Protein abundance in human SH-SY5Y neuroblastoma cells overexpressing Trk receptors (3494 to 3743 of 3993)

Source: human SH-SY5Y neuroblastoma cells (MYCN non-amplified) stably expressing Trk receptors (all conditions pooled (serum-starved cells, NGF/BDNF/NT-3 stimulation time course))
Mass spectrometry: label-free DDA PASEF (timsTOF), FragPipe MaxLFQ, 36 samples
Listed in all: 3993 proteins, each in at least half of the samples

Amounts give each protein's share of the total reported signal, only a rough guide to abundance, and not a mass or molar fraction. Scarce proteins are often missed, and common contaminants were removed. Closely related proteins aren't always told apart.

rank	symbol	description	share (ppm)	found in
3494	EXD2	Exonuclease 3'-5' domain-containing protein 2	43	32/36
3495	ACTR5	Actin-related protein 5	43	31/36
3496	BNIP3L	BCL2/adenovirus E1B 19 kDa protein-interacting protein 3-like	43	25/36
3497	MED1	Mediator of RNA polymerase II transcription subunit 1	43	36/36
3498	AP3B2	AP-3 complex subunit beta-2	42	36/36
3499	POLR2L	DNA-directed RNA polymerases I, II, and III subunit RPABC5	42	27/36
3500	TMEM97	Sigma intracellular receptor 2	42	36/36
3501	PHC2	Polyhomeotic-like protein 2	42	27/36
3502	UTP6	U3 small nucleolar RNA-associated protein 6 homolog	42	31/36
3503	NTAQ1	Protein N-terminal glutamine amidohydrolase	42	23/36
3504	PARG	Poly(ADP-ribose) glycohydrolase	42	33/36
3505	WDR59	GATOR2 complex protein WDR59	42	36/36
3506	MINPP1	Multiple inositol polyphosphate phosphatase 1	42	33/36
3507	RMND1	Required for meiotic nuclear division protein 1 homolog	42	26/36
3508	TPMT	Thiopurine S-methyltransferase	42	27/36
3509	WNK1	Serine/threonine-protein kinase WNK1	42	36/36
3510	RPS6KB1	Ribosomal protein S6 kinase beta-1	42	22/36
3511	STARD4	StAR-related lipid transfer protein 4	42	24/36
3512	ISOC2	Isochorismatase domain-containing protein 2	42	28/36
3513	CASP6	Caspase-6	42	26/36
3514	RAB39B	Ras-related protein Rab-39B	42	21/36
3515	MCCC1	Methylcrotonoyl-CoA carboxylase subunit alpha, mitochondrial	42	22/36
3516	NME6	Nucleoside diphosphate kinase 6	42	33/36
3517	RBM20	RNA-binding protein 20	41	27/36
3518	P3H3	Prolyl 3-hydroxylase 3	41	27/36
3519	RAB8B	Ras-related protein Rab-8B	41	24/36
3520	GAMT	Guanidinoacetate N-methyltransferase	41	33/36
3521	NFU1	NFU1 iron-sulfur cluster scaffold homolog, mitochondrial	41	19/36
3522	GTF2H2C	General transcription factor IIH subunit 2-like protein	41	22/36
3523	MRPS11	Small ribosomal subunit protein uS11m	41	28/36
3524	CASK	Peripheral plasma membrane protein CASK	41	25/36
3525	NSA2	Ribosome biogenesis protein NSA2 homolog	41	36/36
3526	PSPH	Phosphoserine phosphatase	41	20/36
3527	MOCS3	Adenylyltransferase and sulfurtransferase MOCS3	41	22/36
3528	FBXW9	F-box/WD repeat-containing protein 9	41	28/36
3529	URGCP	Up-regulator of cell proliferation	41	31/36
3530	ARIH2	E3 ubiquitin-protein ligase ARIH2	41	33/36
3531	PPP6R1	Serine/threonine-protein phosphatase 6 regulatory subunit 1	41	36/36
3532	ADAR	Double-stranded RNA-specific adenosine deaminase	41	23/36
3533	MTCL2	Microtubule cross-linking factor 2	41	21/36
3534	MOG	Myelin-oligodendrocyte glycoprotein	41	18/36
3535	ITGB5	Integrin beta-5	41	29/36
3536	ATXN3	Ataxin-3	41	22/36
3537	TBC1D15	TBC1 domain family member 15	41	34/36
3538	UTP20	Small subunit processome component 20 homolog	41	36/36
3539	GLCCI1	Glucocorticoid-induced transcript 1 protein	40	36/36
3540	WAPL	Wings apart-like protein homolog	40	36/36
3541	PFDN5	Prefoldin subunit 5	40	33/36
3542	IGBP1	Immunoglobulin-binding protein 1	40	34/36
3543	TMEM229A	Transmembrane protein 229A	40	28/36
3544	EOGT	EGF domain-specific O-linked N-acetylglucosamine transferase	40	25/36
3545	COA7	Cytochrome c oxidase assembly factor 7	40	36/36
3546	TSEN34	tRNA-splicing endonuclease subunit Sen34	40	32/36
3547	GATAD2A	Transcriptional repressor p66-alpha	40	33/36
3548	MFSD5	Molybdate-anion transporter	40	32/36
3549	MED8	Mediator of RNA polymerase II transcription subunit 8	40	20/36
3550	NCDN	Neurochondrin	40	35/36
3551	ZCCHC8	Zinc finger CCHC domain-containing protein 8	40	36/36
3552	GLE1	mRNA export factor GLE1	40	23/36
3553	LRRC41	Leucine-rich repeat-containing protein 41	40	35/36
3554	MFN2	Mitofusin-2	40	26/36
3555	RABEPK	Rab9 effector protein with kelch motifs	40	28/36
3556	EIF1B	Eukaryotic translation initiation factor 1b	40	26/36
3557	ME1	NADP-dependent malic enzyme	40	32/36
3558	SNRPGP15	Putative small nuclear ribonucleoprotein G-like protein 15	40	31/36
3559	MAP7D1	MAP7 domain-containing protein 1	40	27/36
3560	MRPS28	Small ribosomal subunit protein bS1m	40	29/36
3561	ABR	Active breakpoint cluster region-related protein	39	26/36
3562	MMGT1	ER membrane protein complex subunit 5	39	35/36
3563	ABCB6	ATP-binding cassette sub-family B member 6	39	21/36
3564	XXYLT1	Xyloside xylosyltransferase 1	39	23/36
3565	MPG	DNA-3-methyladenine glycosylase	39	36/36
3566	ASL	Argininosuccinate lyase	39	29/36
3567	NOL7	U3 small nucleolar RNA-associated protein NOL7	39	36/36
3568	STRN3	Striatin-3	39	27/36
3569	DCAF1	DDB1- and CUL4-associated factor 1	39	26/36
3570	RNASEH2B	Ribonuclease H2 subunit B	39	33/36
3571	PRC1	Protein regulator of cytokinesis 1	39	23/36
3572	VIPAS39	Spermatogenesis-defective protein 39 homolog	39	21/36
3573	RAC3	Ras-related C3 botulinum toxin substrate 3	39	35/36
3574	FMNL2	Formin-like protein 2	39	22/36
3575	MPRIP	Myosin phosphatase Rho-interacting protein	39	36/36
3576	ZNF462	Zinc finger protein 462	39	19/36
3577	SELENOH	Selenoprotein H	39	33/36
3578	RCOR2	REST corepressor 2	39	36/36
3579	LCLAT1	Lysocardiolipin acyltransferase 1	39	20/36
3580	GOLGA3	Golgin subfamily A member 3	38	22/36
3581	GMIP	GEM-interacting protein	38	36/36
3582	BARGIN	Bargin	38	20/36
3583	ELL3	RNA polymerase II elongation factor ELL3	38	26/36
3584	PTPN2	Tyrosine-protein phosphatase non-receptor type 2	38	35/36
3585	KIF3A	Kinesin-like protein KIF3A	38	36/36
3586	HMBOX1	Homeobox-containing protein 1	38	31/36
3587	MEMO1	Protein MEMO1	38	33/36
3588	NDUFAF1	Complex I intermediate-associated protein 30, mitochondrial	38	36/36
3589	ZNF24	Zinc finger protein 24	38	35/36
3590	NEURL4	Neuralized-like protein 4	38	27/36
3591	MZT2B	Mitotic-spindle organizing protein 2B	38	19/36
3592	TRMT1	tRNA (guanine(26)-N(2))-dimethyltransferase	38	22/36
3593	UFD1	Ubiquitin recognition factor in ER-associated degradation protein 1	38	32/36
3594	ZNF316	Zinc finger protein 316	38	33/36
3595	EP400	E1A-binding protein p400	38	35/36
3596	CHMP4A	Charged multivesicular body protein 4a	38	24/36
3597	BCAT2	Branched-chain-amino-acid aminotransferase, mitochondrial	38	22/36
3598	ZNF330	Zinc finger protein 330	38	36/36
3599	PDE11A	Dual 3',5'-cyclic-AMP and -GMP phosphodiesterase 11A	38	23/36
3600	TIMELESS	Protein timeless homolog	38	23/36
3601	MYADM	Myeloid-associated differentiation marker	38	22/36
3602	RAI1	Retinoic acid-induced protein 1	38	36/36
3603	KHDRBS3	KH domain-containing, RNA-binding, signal transduction-associated protein 3	38	32/36
3604	GINS1	DNA replication complex GINS protein PSF1	38	30/36
3605	EPHB2	Ephrin type-B receptor 2	37	27/36
3606	PCCB	Propionyl-CoA carboxylase beta chain, mitochondrial	37	22/36
3607	CREBBP	CREB-binding protein	37	30/36
3608	TM9SF1	Transmembrane 9 superfamily member 1	37	28/36
3609	CRAT	Carnitine O-acetyltransferase	37	33/36
3610	PAXBP1	PAX3- and PAX7-binding protein 1	37	26/36
3611	ARFGEF1	Brefeldin A-inhibited guanine nucleotide-exchange protein 1	37	32/36
3612	EIF2B5	Translation initiation factor eIF2B subunit epsilon	37	26/36
3613	GALNS	N-acetylgalactosamine-6-sulfatase	37	23/36
3614	RAI14	Ankycorbin	37	19/36
3615	GEMIN8	Gem-associated protein 8	37	20/36
3616	MCM3AP	Germinal-center associated nuclear protein	37	20/36
3617	TBC1D13	TBC1 domain family member 13	37	23/36
3618	ARMH3	Armadillo-like helical domain-containing protein 3	37	25/36
3619	DHCR7	7-dehydrocholesterol reductase	37	20/36
3620	TANC1	Protein TANC1	37	36/36
3621	RHOB	Rho-related GTP-binding protein RhoB	36	29/36
3622	AFF4	AF4/FMR2 family member 4	36	36/36
3623	ZMIZ1	Zinc finger MIZ domain-containing protein 1	36	25/36
3624	CNOT3	CCR4-NOT transcription complex subunit 3	36	27/36
3625	PDK1	[Pyruvate dehydrogenase (acetyl-transferring)] kinase isozyme 1, mitochondrial	36	21/36
3626	YME1L1	ATP-dependent zinc metalloprotease YME1L1	36	36/36
3627	SINHCAF	SIN3-HDAC complex-associated factor	36	24/36
3628	POLR3E	DNA-directed RNA polymerase III subunit RPC5	36	35/36
3629	CDC123	Translation initiation factor eIF2 assembly protein	36	25/36
3630	ZNF622	Cytoplasmic 60S subunit biogenesis factor ZNF622	36	22/36
3631	NSMCE3	Non-structural maintenance of chromosomes element 3 homolog	36	33/36
3632	ZNF346	Zinc finger protein 346	36	29/36
3633	ISCA1	Iron-sulfur cluster assembly 1 homolog, mitochondrial	36	22/36
3634	SAMHD1	Deoxynucleoside triphosphate triphosphohydrolase SAMHD1	36	26/36
3635	RMND5A	E3 ubiquitin-protein transferase RMND5A	36	22/36
3636	BRD9	Bromodomain-containing protein 9	36	28/36
3637	PIAS1	E3 SUMO-protein ligase PIAS1	36	25/36
3638	MRPL39	Large ribosomal subunit protein mL39	36	33/36
3639	HEXA	Beta-hexosaminidase subunit alpha	36	20/36
3640	SHPK	Sedoheptulokinase	36	22/36
3641	RNF121	E3 ubiquitin ligase RNF121	36	33/36
3642	MARK2	Serine/threonine-protein kinase MARK2	36	27/36
3643	FRAS1	Extracellular matrix organizing protein FRAS1	36	20/36
3644	CDKN1B	Cyclin-dependent kinase inhibitor 1B	36	31/36
3645	CNOT7	CCR4-NOT transcription complex subunit 7	36	27/36
3646	MLLT11	Protein AF1q	36	20/36
3647	AGRN	Agrin	36	18/36
3648	RPP25	Ribonuclease P protein subunit p25	36	27/36
3649	SMC5	Structural maintenance of chromosomes protein 5	36	22/36
3650	ZNF629	Zinc finger protein 629	35	36/36
3651	PAK1	Serine/threonine-protein kinase PAK 1	35	20/36
3652	MIDEAS	Mitotic deacetylase-associated SANT domain protein	35	24/36
3653	MYO19	Unconventional myosin-XIX	35	25/36
3654	DMAP1	DNA methyltransferase 1-associated protein 1	35	23/36
3655	NFKBIB	NF-kappa-B inhibitor beta	35	25/36
3656	CEP97	Centrosomal protein of 97 kDa	35	23/36
3657	ZEB1	Zinc finger E-box-binding homeobox 1	35	36/36
3658	DHX33	ATP-dependent RNA helicase DHX33	35	18/36
3659	ARNT	Aryl hydrocarbon receptor nuclear translocator	35	27/36
3660	CWF19L1	CWF19-like protein 1	35	29/36
3661	SLBP	Histone RNA hairpin-binding protein	35	28/36
3662	LAMA5	Laminin subunit alpha-5	35	26/36
3663	ARSB	Arylsulfatase B	35	19/36
3664	MECR	Enoyl-[acyl-carrier-protein] reductase, mitochondrial	35	19/36
3665	TDRD3	Tudor domain-containing protein 3	35	22/36
3666	RXRB	Retinoic acid receptor RXR-beta	35	24/36
3667	ZNF787	Zinc finger protein 787	35	31/36
3668	RDH14	Retinol dehydrogenase 14	35	27/36
3669	ARFGAP3	ADP-ribosylation factor GTPase-activating protein 3	34	33/36
3670	RAB22A	Ras-related protein Rab-22A	34	35/36
3671	SLC25A12	Electrogenic aspartate/glutamate antiporter SLC25A12, mitochondrial	34	28/36
3672	UTP4	U3 small nucleolar RNA-associated protein 4 homolog	34	26/36
3673	RERE	Arginine-glutamic acid dipeptide repeats protein	34	32/36
3674	SH3GLB2	Endophilin-B2	34	24/36
3675	NKIRAS2	NF-kappa-B inhibitor-interacting Ras-like protein 2	34	22/36
3676	DLGAP4	Disks large-associated protein 4	34	35/36
3677	NPY	Pro-neuropeptide Y	34	22/36
3678	JAM3	Junctional adhesion molecule C	34	21/36
3679	SP100	Nuclear autoantigen Sp-100	34	26/36
3680	RRAGC	Ras-related GTP-binding protein C	34	36/36
3681	BRD2	Bromodomain-containing protein 2	34	36/36
3682	LRRC8A	Volume-regulated anion channel subunit LRRC8A	34	24/36
3683	FCF1	rRNA-processing protein FCF1 homolog	34	19/36
3684	PODXL	Podocalyxin	34	24/36
3685	ARHGEF11	Rho guanine nucleotide exchange factor 11	34	22/36
3686	PAK1IP1	p21-activated protein kinase-interacting protein 1	34	31/36
3687	KDM2A	Lysine-specific demethylase 2A	34	30/36
3688	STX18	Syntaxin-18	34	26/36
3689	NCOA7	Nuclear receptor coactivator 7	34	32/36
3690	DXO	Decapping and exoribonuclease protein	34	32/36
3691	TENM4	Teneurin-4	34	23/36
3692	IREB2	Iron-responsive element-binding protein 2	34	32/36
3693	SIN3B	Paired amphipathic helix protein Sin3b	33	18/36
3694	SLC4A1AP	Kanadaptin	33	33/36
3695	UPF3B	Regulator of nonsense transcripts 3B	33	23/36
3696	TMF1	TATA element modulatory factor	33	20/36
3697	ANAPC4	Anaphase-promoting complex subunit 4	33	25/36
3698	EIF4ENIF1	Eukaryotic translation initiation factor 4E transporter	33	32/36
3699	BCAR1	Breast cancer anti-estrogen resistance protein 1	33	33/36
3700	DROSHA	Ribonuclease 3	33	23/36
3701	DCTD	Deoxycytidylate deaminase	33	21/36
3702	MPC2	Mitochondrial pyruvate carrier 2	33	29/36
3703	HERC5	E3 ISG15--protein ligase HERC5	33	21/36
3704	RANBP6	Ran-binding protein 6	33	26/36
3705	RBM7	RNA-binding protein 7	33	24/36
3706	UNC5C	Netrin receptor UNC5C	33	36/36
3707	PIK3CA	Phosphatidylinositol 4,5-bisphosphate 3-kinase catalytic subunit alpha isoform	33	25/36
3708	AVEN	Cell death regulator Aven	33	28/36
3709	SEC24A	Protein transport protein Sec24A	33	25/36
3710	ZFAND5	AN1-type zinc finger protein 5	33	36/36
3711	RELCH	RAB11-binding protein RELCH	33	26/36
3712	GALNT6	Polypeptide N-acetylgalactosaminyltransferase 6	33	23/36
3713	SETD2	Histone-lysine N-methyltransferase SETD2	33	19/36
3714	LEMD3	Inner nuclear membrane protein Man1	33	30/36
3715	IRF2BP1	Interferon regulatory factor 2-binding protein 1	32	35/36
3716	CRELD1	Protein disulfide isomerase CRELD1	32	18/36
3717	CHTF18	Chromosome transmission fidelity protein 18 homolog	32	33/36
3718	ALG5	Dolichyl-phosphate beta-glucosyltransferase	32	35/36
3719	CHD5	Chromodomain-helicase-DNA-binding protein 5	32	28/36
3720	EMILIN1	EMILIN-1	32	30/36
3721	NOL12	Nucleolar protein 12	32	19/36
3722	CBX2	Chromobox protein homolog 2	32	19/36
3723	SLC10A4	Sodium/bile acid cotransporter 4	32	21/36
3724	MRPL23	Large ribosomal subunit protein uL23m	32	19/36
3725	SMARCB1	SWI/SNF-related matrix-associated actin-dependent regulator of chromatin subfamily B member 1	32	19/36
3726	NPTN	Neuroplastin	32	32/36
3727	MEN1	Menin	32	25/36
3728	DPCD	Protein DPCD	32	21/36
3729	LRBA	Lipopolysaccharide-responsive and beige-like anchor protein	32	36/36
3730	DNM1	Dynamin-1	32	25/36
3731	INIP	SOSS complex subunit C	31	36/36
3732	MTPAP	Poly(A) RNA polymerase, mitochondrial	31	28/36
3733	KIF23	Kinesin-like protein KIF23	31	20/36
3734	FEM1B	Protein fem-1 homolog B	31	25/36
3735	GMFB	Glia maturation factor beta	31	21/36
3736	AKAP1	A-kinase anchor protein 1, mitochondrial	31	26/36
3737	IFT74	Intraflagellar transport protein 74 homolog	31	26/36
3738	INTS5	Integrator complex subunit 5	31	21/36
3739	CCDC25	Coiled-coil domain-containing protein 25	31	25/36
3740	UBR7	Putative E3 ubiquitin-protein ligase UBR7	31	27/36
3741	CHMP1A	Charged multivesicular body protein 1a	31	27/36
3742	VASH1	Tubulinyl-Tyr carboxypeptidase 1	31	33/36
3743	MIOS	GATOR2 complex protein MIOS	31	24/36